**Pseudomonas aeruginosa Chemotaxis protein CheA (PA1458) [G3XCT6]**

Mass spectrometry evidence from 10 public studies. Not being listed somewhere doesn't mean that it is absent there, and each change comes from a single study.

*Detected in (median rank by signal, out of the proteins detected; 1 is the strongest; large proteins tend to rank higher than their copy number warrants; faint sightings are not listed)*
- cultured cells (Pseudomonas aeruginosa with Pseudomonas phage WCHPA-P1) [rank 570 of 3400 (1 study)]
- cultured cells [rank 650 of 3100 (8 studies, middle half 460 to 770)]
- intracellular in epithelial cells (Pseudomonas aeruginosa with Homo sapiens) [rank 820 of 4200 (1 study)]
- cultured cells (Pseudomonas aeruginosa with Pseudomonas phage phiKZ) [rank 790 of 3000 (2 studies, 760 to 810)]